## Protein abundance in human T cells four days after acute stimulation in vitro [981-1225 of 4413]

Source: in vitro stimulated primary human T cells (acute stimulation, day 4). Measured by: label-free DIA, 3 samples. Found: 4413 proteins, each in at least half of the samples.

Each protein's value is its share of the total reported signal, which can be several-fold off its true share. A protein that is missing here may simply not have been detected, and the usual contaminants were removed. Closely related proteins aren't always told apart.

| Rank | Gene name | Name | Abundance (ppm) |
| --- | --- | --- | --- |
| 981 | ECPAS | Proteasome adapter and scaffold protein ECM29 | 120 |
| 982 | ENTPD1 | Ectonucleoside triphosphate diphosphohydrolase 1 | 120 |
| 983 | BCAP31 | B-cell receptor-associated protein 31 | 120 |
| 984 | PSPC1 | Paraspeckle component 1 | 120 |
| 985 | DAD1 | Dolichyl-diphosphooligosaccharide--protein glycosyltransferase subunit DAD1 | 120 |
| 986 | VASP | Vasodilator-stimulated phosphoprotein | 120 |
| 987 | RPA1 | Replication protein A 70 kDa DNA-binding subunit | 120 |
| 988 | POLR2B | DNA-directed RNA polymerase II subunit RPB2 | 110 |
| 989 | TPM2 | Tropomyosin beta chain | 110 |
| 990 | GNPDA1 | Glucosamine-6-phosphate deaminase 1 | 110 |
| 991 | C11orf98 | Uncharacterized protein C11orf98 | 110 |
| 992 | YBX3 | Y-box-binding protein 3 | 110 |
| 993 | FLNC | Filamin-C | 110 |
| 994 | CMPK1 | UMP-CMP kinase | 110 |
| 995 | UBXN1 | UBX domain-containing protein 1 | 110 |
| 996 | CNOT1 | CCR4-NOT transcription complex subunit 1 | 110 |
| 997 | LSM6 | U6 snRNA-associated Sm-like protein LSm6 | 110 |
| 998 | OGT | UDP-N-acetylglucosamine--peptide N-acetylglucosaminyltransferase 110 kDa subunit | 110 |
| 999 | RBBP7 | Histone-binding protein RBBP7 | 110 |
| 1000 | RAB8B | Ras-related protein Rab-8B | 110 |
| 1001 | ADK | Adenosine kinase | 110 |
| 1002 | TRMT10C | tRNA methyltransferase 10 homolog C | 110 |
| 1003 | SEC24A | Protein transport protein Sec24A | 110 |
| 1004 | UNC45A | Protein unc-45 homolog A | 110 |
| 1005 | ESYT2 | Extended synaptotagmin-2 | 110 |
| 1006 | PRKAR1A | cAMP-dependent protein kinase type I-alpha regulatory subunit | 110 |
| 1007 | GTF2F1 | General transcription factor IIF subunit 1 | 110 |
| 1008 | ELMO1 | Engulfment and cell motility protein 1 | 110 |
| 1009 | KHDRBS1 | KH domain-containing, RNA-binding, signal transduction-associated protein 1 | 110 |
| 1010 | AFG3L2 | Mitochondrial inner membrane m-AAA protease component AFG3L2 | 110 |
| 1011 | CYRIB | CYFIP-related Rac1 interactor B | 110 |
| 1012 | WDHD1 | WD repeat and HMG-box DNA-binding protein 1 | 110 |
| 1013 | TARDBP | TAR DNA-binding protein 43 | 110 |
| 1014 | DNAJC2 | DnaJ homolog subfamily C member 2 | 110 |
| 1015 | TBCA | Tubulin-specific chaperone A | 110 |
| 1016 | SH3KBP1 | SH3 domain-containing kinase-binding protein 1 | 110 |
| 1017 | ARHGEF6 | Rho guanine nucleotide exchange factor 6 | 110 |
| 1018 | SLC25A11 | Mitochondrial 2-oxoglutarate/malate carrier protein | 110 |
| 1019 | GRB2 | Growth factor receptor-bound protein 2 | 110 |
| 1020 | CNN2 | Calponin-2 | 110 |
| 1021 | GDI1 | Rab GDP dissociation inhibitor alpha | 110 |
| 1022 | SLC2A1 | Solute carrier family 2, facilitated glucose transporter member 1 | 110 |
| 1023 | EDC4 | Enhancer of mRNA-decapping protein 4 | 110 |
| 1024 | UBE2I | SUMO-conjugating enzyme UBC9 | 110 |
| 1025 | KRT20 | Keratin, type I cytoskeletal 20 | 110 |
| 1026 | DHX30 | ATP-dependent RNA helicase DHX30 | 110 |
| 1027 | METAP2 | Methionine aminopeptidase 2 | 110 |
| 1028 | ATP5PD | ATP synthase peripheral stalk subunit d, mitochondrial | 110 |
| 1029 | ARHGAP1 | Rho GTPase-activating protein 1 | 110 |
| 1030 | MYG1 | MYG1 exonuclease | 110 |
| 1031 | DDX39B | Spliceosome RNA helicase DDX39B | 110 |
| 1032 | RANBP3 | Ran-binding protein 3 | 110 |
| 1033 | SUCLG2 | Succinate--CoA ligase [GDP-forming] subunit beta, mitochondrial | 110 |
| 1034 | GET3 | ATPase GET3 | 110 |
| 1035 | SUCLG1 | Succinate--CoA ligase [ADP/GDP-forming] subunit alpha, mitochondrial | 110 |
| 1036 | SBDS | Ribosome maturation protein SBDS | 110 |
| 1037 | DHRS7B | Dehydrogenase/reductase SDR family member 7B | 100 |
| 1038 | DYNC1I2 | Cytoplasmic dynein 1 intermediate chain 2 | 100 |
| 1039 | TK1 | Thymidine kinase, cytosolic | 100 |
| 1040 | DDX39A | ATP-dependent RNA helicase DDX39A | 100 |
| 1041 | RAB31 | Ras-related protein Rab-31 | 100 |
| 1042 | TIAL1 | Nucleolysin TIAR | 100 |
| 1043 | SART3 | Spliceosome associated factor 3, U4/U6 recycling protein | 100 |
| 1044 | PSME4 | Proteasome activator complex subunit 4 | 100 |
| 1045 | TSNAX | Translin-associated protein X | 100 |
| 1046 | CAPN2 | Calpain-2 catalytic subunit | 100 |
| 1047 | CD47 | Leukocyte surface antigen CD47 | 100 |
| 1048 | NDUFB10 | NADH dehydrogenase [ubiquinone] 1 beta subcomplex subunit 10 | 100 |
| 1049 | CORO7 | Coronin-7 | 100 |
| 1050 | MTCH2 | Mitochondrial carrier homolog 2 | 100 |
| 1051 | BPNT1 | 3'(2'),5'-bisphosphate nucleotidase 1 | 100 |
| 1052 | CDK2 | Cyclin-dependent kinase 2 | 100 |
| 1053 | UQCRFS1 | Cytochrome b-c1 complex subunit Rieske, mitochondrial | 100 |
| 1054 | THRAP3 | Thyroid hormone receptor-associated protein 3 | 100 |
| 1055 | AHCYL1 | S-adenosylhomocysteine hydrolase-like protein 1 | 100 |
| 1056 | ECHDC1 | Ethylmalonyl-CoA decarboxylase | 100 |
| 1057 | M6PR | Cation-dependent mannose-6-phosphate receptor | 100 |
| 1058 | MRPL1 | Large ribosomal subunit protein uL1m | 100 |
| 1059 | UNC13D | Protein unc-13 homolog D | 100 |
| 1060 | LRRC47 | Leucine-rich repeat-containing protein 47 | 100 |
| 1061 | HLA-F | HLA class I histocompatibility antigen, alpha chain F | 100 |
| 1062 | MAGOH | Protein mago nashi homolog | 100 |
| 1063 | CYB5R3 | NADH-cytochrome b5 reductase 3 | 100 |
| 1064 | BDH1 | D-beta-hydroxybutyrate dehydrogenase, mitochondrial | 100 |
| 1065 | ARHGAP25 | Rho GTPase-activating protein 25 | 100 |
| 1066 | TSN | Translin | 100 |
| 1067 | AP3B1 | AP-3 complex subunit beta-1 | 100 |
| 1068 | FXR1 | RNA-binding protein FXR1 | 100 |
| 1069 | PSMD9 | 26S proteasome non-ATPase regulatory subunit 9 | 100 |
| 1070 | RRBP1 | Ribosome-binding protein 1 | 100 |
| 1071 | NCAPH | Condensin complex subunit 2 | 100 |
| 1072 | RNPEP | Aminopeptidase B | 100 |
| 1073 | GGCT | Gamma-glutamylcyclotransferase | 99 |
| 1074 | MCCC2 | Methylcrotonoyl-CoA carboxylase beta chain, mitochondrial | 99 |
| 1075 | NCBP1 | Nuclear cap-binding protein subunit 1 | 99 |
| 1076 | PDE12 | 2',5'-phosphodiesterase 12 | 99 |
| 1077 | PPP1R12A | Protein phosphatase 1 regulatory subunit 12A | 98 |
| 1078 | FBL | rRNA 2'-O-methyltransferase fibrillarin | 98 |
| 1079 | AGFG2 | Arf-GAP domain and FG repeat-containing protein 2 | 98 |
| 1080 | HTATSF1 | 17S U2 SnRNP complex component HTATSF1 | 98 |
| 1081 | CBFB | Core-binding factor subunit beta | 98 |
| 1082 | IDH3B | Isocitrate dehydrogenase [NAD] subunit beta, mitochondrial | 98 |
| 1083 | ACSL4 | Long-chain-fatty-acid--CoA ligase 4 | 97 |
| 1084 | DDRGK1 | DDRGK domain-containing protein 1 | 97 |
| 1085 | RSU1 | Ras suppressor protein 1 | 97 |
| 1086 | RPL8 | Large ribosomal subunit protein uL2 | 97 |
| 1087 | ECHS1 | Enoyl-CoA hydratase, mitochondrial | 97 |
| 1088 | TFAM | Transcription factor A, mitochondrial | 96 |
| 1089 | CASP1 | Caspase-1 | 96 |
| 1090 | RAD50 | DNA repair protein RAD50 | 96 |
| 1091 | PSPH | Phosphoserine phosphatase | 96 |
| 1092 | RAB5C | Ras-related protein Rab-5C | 96 |
| 1093 | SLC2A3 | Solute carrier family 2, facilitated glucose transporter member 3 | 96 |
| 1094 | HNRNPUL2 | Heterogeneous nuclear ribonucleoprotein U-like protein 2 | 96 |
| 1095 | SYNGR2 | Synaptogyrin-2 | 96 |
| 1096 | CSNK2A2 | Casein kinase II subunit alpha' | 96 |
| 1097 | BCCIP | BRCA2 and CDKN1A-interacting protein | 96 |
| 1098 | ACAP1 | Arf-GAP with coiled-coil, ANK repeat and PH domain-containing protein 1 | 96 |
| 1099 | XRN2 | 5'-3' exoribonuclease 2 | 95 |
| 1100 | APMAP | Adipocyte plasma membrane-associated protein | 95 |
| 1101 | RAB6A | Ras-related protein Rab-6A | 95 |
| 1102 | RPL36A | Large ribosomal subunit protein eL42 | 95 |
| 1103 | RAB3GAP2 | Rab3 GTPase-activating protein non-catalytic subunit | 95 |
| 1104 | LSM4 | U6 snRNA-associated Sm-like protein LSm4 | 94 |
| 1105 | TSFM | Elongation factor Ts, mitochondrial | 94 |
| 1106 | KTN1 | Kinectin | 94 |
| 1107 | LRRC40 | Leucine-rich repeat-containing protein 40 | 94 |
| 1108 | ENO2 | Gamma-enolase | 94 |
| 1109 | TACC3 | Transforming acidic coiled-coil-containing protein 3 | 94 |
| 1110 | CCDC124 | Coiled-coil domain-containing protein 124 | 93 |
| 1111 | NUDT21 | Cleavage and polyadenylation specificity factor subunit 5 | 93 |
| 1112 | FKBP8 | Peptidyl-prolyl cis-trans isomerase FKBP8 | 92 |
| 1113 | MLEC | Malectin | 92 |
| 1114 | CAPZA2 | F-actin-capping protein subunit alpha-2 | 92 |
| 1115 | GIMAP5 | GTPase IMAP family member 5 | 92 |
| 1116 | MAD2L1 | Mitotic spindle assembly checkpoint protein MAD2A | 92 |
| 1117 | UFD1 | Ubiquitin recognition factor in ER-associated degradation protein 1 | 92 |
| 1118 | PTPN7 | Tyrosine-protein phosphatase non-receptor type 7 | 92 |
| 1119 | FAR1 | Fatty acyl-CoA reductase 1 | 91 |
| 1120 | CD70 | CD70 antigen | 91 |
| 1121 | CHLSN | Protein cholesin | 91 |
| 1122 | DEF6 | Differentially expressed in FDCP 6 homolog | 91 |
| 1123 | PGP | Glycerol-3-phosphate phosphatase | 91 |
| 1124 | UROD | Uroporphyrinogen decarboxylase | 90 |
| 1125 | IDI1 | Isopentenyl-diphosphate Delta-isomerase 1 | 90 |
| 1126 | XPO7 | Exportin-7 | 90 |
| 1127 | PSMG1 | Proteasome assembly chaperone 1 | 90 |
| 1128 | VAMP8 | Vesicle-associated membrane protein 8 | 90 |
| 1129 | NMT1 | Glycylpeptide N-tetradecanoyltransferase 1 | 90 |
| 1130 | HNRNPR | Heterogeneous nuclear ribonucleoprotein R | 90 |
| 1131 | PTPN11 | Tyrosine-protein phosphatase non-receptor type 11 | 89 |
| 1132 | PDCL3 | Phosducin-like protein 3 | 89 |
| 1133 | CASP6 | Caspase-6 | 89 |
| 1134 | CPSF7 | Cleavage and polyadenylation specificity factor subunit 7 | 89 |
| 1135 | PPP1CB | Serine/threonine-protein phosphatase PP1-beta catalytic subunit | 89 |
| 1136 | ADGRE5 | Adhesion G protein-coupled receptor E5 | 89 |
| 1137 | TMED10 | Transmembrane emp24 domain-containing protein 10 | 88 |
| 1138 | MRPL37 | Large ribosomal subunit protein mL37 | 88 |
| 1139 | AP2B1 | AP-2 complex subunit beta | 88 |
| 1140 | CELF2 | CUGBP Elav-like family member 2 | 88 |
| 1141 | PCNT | Pericentrin | 88 |
| 1142 | GRWD1 | Glutamate-rich WD repeat-containing protein 1 | 88 |
| 1143 | GPS1 | COP9 signalosome complex subunit 1 | 88 |
| 1144 | TBCD | Tubulin-specific chaperone D | 87 |
| 1145 | OSGEP | tRNA N6-adenosine threonylcarbamoyltransferase | 87 |
| 1146 | KLC1 | Kinesin light chain 1 | 87 |
| 1147 | MKI67 | Proliferation marker protein Ki-67 | 87 |
| 1148 | ZNF706 | Zinc finger protein 706 | 87 |
| 1149 | S100A4 | Protein S100-A4 | 86 |
| 1150 | ZNF207 | BUB3-interacting and GLEBS motif-containing protein ZNF207 | 86 |
| 1151 | PNPT1 | Polyribonucleotide nucleotidyltransferase 1, mitochondrial | 86 |
| 1152 | OSBP | Oxysterol-binding protein 1 | 86 |
| 1153 | NANS | N-acetylneuraminate-9-phosphate synthase | 86 |
| 1154 | DGKA | Diacylglycerol kinase alpha | 86 |
| 1155 | SEC23IP | SEC23-interacting protein | 86 |
| 1156 | SYMPK | Symplekin | 86 |
| 1157 | HSPBP1 | Hsp70-binding protein 1 | 85 |
| 1158 | TPD52L2 | Tumor protein D54 | 85 |
| 1159 | RNF40 | E3 ubiquitin-protein ligase BRE1B | 85 |
| 1160 | ILKAP | Integrin-linked kinase-associated serine/threonine phosphatase 2C | 85 |
| 1161 | SEC63 | Translocation protein SEC63 homolog | 85 |
| 1162 | GSS | Glutathione synthetase | 84 |
| 1163 | RAE1 | mRNA export factor RAE1 | 84 |
| 1164 | DSTN | Destrin | 84 |
| 1165 | MRPL11 | Large ribosomal subunit protein uL11m | 84 |
| 1166 | ANKZF1 | tRNA endonuclease ANKZF1 | 84 |
| 1167 | POLR2A | DNA-directed RNA polymerase II subunit RPB1 | 84 |
| 1168 | BAG6 | Large proline-rich protein BAG6 | 84 |
| 1169 | PAPSS1 | Bifunctional 3'-phosphoadenosine 5'-phosphosulfate synthase 1 | 84 |
| 1170 | ACTR1A | Alpha-centractin | 84 |
| 1171 | POLDIP2 | Polymerase delta-interacting protein 2 | 83 |
| 1172 | DBN1 | Drebrin | 83 |
| 1173 | MYL6 | Myosin light polypeptide 6 | 83 |
| 1174 | UFL1 | E3 UFM1-protein ligase 1 | 83 |
| 1175 | SUMO2 | Small ubiquitin-related modifier 2 | 83 |
| 1176 | CAB39L | Calcium-binding protein 39-like | 83 |
| 1177 | TIPRL | TIP41-like protein | 83 |
| 1178 | APRT | Adenine phosphoribosyltransferase | 83 |
| 1179 | SNRPF | Small nuclear ribonucleoprotein F | 83 |
| 1180 | RBBP4 | Histone-binding protein RBBP4 | 82 |
| 1181 | GALK1 | Galactokinase | 82 |
| 1182 | CHCHD2 | Coiled-coil-helix-coiled-coil-helix domain-containing protein 2 | 82 |
| 1183 | RAB8A | Ras-related protein Rab-8A | 82 |
| 1184 | PSMG2 | Proteasome assembly chaperone 2 | 82 |
| 1185 | OPA1 | Dynamin-like GTPase OPA1, mitochondrial | 82 |
| 1186 | POLR1C | DNA-directed RNA polymerases I and III subunit RPAC1 | 82 |
| 1187 | IGF2R | Cation-independent mannose-6-phosphate receptor | 82 |
| 1188 | SF3B2 | Splicing factor 3B subunit 2 | 82 |
| 1189 | HM13 | Signal peptide peptidase | 82 |
| 1190 | PAIP1 | Polyadenylate-binding protein-interacting protein 1 | 81 |
| 1191 | CUL3 | Cullin-3 | 81 |
| 1192 | GIMAP4 | GTPase IMAP family member 4 | 81 |
| 1193 | HSPA14 | Heat shock 70 kDa protein 14 | 81 |
| 1194 | RAP1B | Ras-related protein Rap-1b | 81 |
| 1195 | EML4 | Echinoderm microtubule-associated protein-like 4 | 81 |
| 1196 | POLD2 | DNA polymerase delta subunit 2 | 81 |
| 1197 | HMOX2 | Heme oxygenase 2 | 80 |
| 1198 | PRDX4 | Peroxiredoxin-4 | 80 |
| 1199 | BAG2 | BAG family molecular chaperone regulator 2 | 80 |
| 1200 | MRI1 | Methylthioribose-1-phosphate isomerase | 80 |
| 1201 | MRPS23 | Small ribosomal subunit protein mS23 | 80 |
| 1202 | UBE2K | Ubiquitin-conjugating enzyme E2 K | 80 |
| 1203 | NUP88 | Nuclear pore complex protein Nup88 | 80 |
| 1204 | BLM | RecQ-like DNA helicase BLM | 80 |
| 1205 | PYCR2 | Pyrroline-5-carboxylate reductase 2 | 80 |
| 1206 | POLD3 | DNA polymerase delta subunit 3 | 79 |
| 1207 | PLS3 | Plastin-3 | 79 |
| 1208 | CYC1 | Cytochrome c1, heme protein, mitochondrial | 79 |
| 1209 | UBE2S | Ubiquitin-conjugating enzyme E2 S | 79 |
| 1210 | DRAP1 | Dr1-associated corepressor | 79 |
| 1211 | SNX6 | Sorting nexin-6 | 79 |
| 1212 | HNRNPDL | Heterogeneous nuclear ribonucleoprotein D-like | 78 |
| 1213 | CRLF3 | Cytokine receptor-like factor 3 | 78 |
| 1214 | DNM2 | Dynamin-2 | 78 |
| 1215 | LAPTM5 | Lysosomal-associated transmembrane protein 5 | 78 |
| 1216 | PSMB7 | Proteasome subunit beta type-7 | 78 |
| 1217 | MED23 | Mediator of RNA polymerase II transcription subunit 23 | 78 |
| 1218 | TTN | Titin | 78 |
| 1219 | CCAR1 | Cell division cycle and apoptosis regulator protein 1 | 77 |
| 1220 | U2AF1 | Splicing factor U2AF 35 kDa subunit | 77 |
| 1221 | GBP5 | Guanylate-binding protein 5 | 77 |
| 1222 | CDK11B | Cyclin-dependent kinase 11B | 77 |
| 1223 | LSP1 | Lymphocyte-specific protein 1 | 77 |
| 1224 | ARL3 | ADP-ribosylation factor-like protein 3 | 77 |
| 1225 | POLR2E | DNA-directed RNA polymerases I, II, and III subunit RPABC1 | 77 |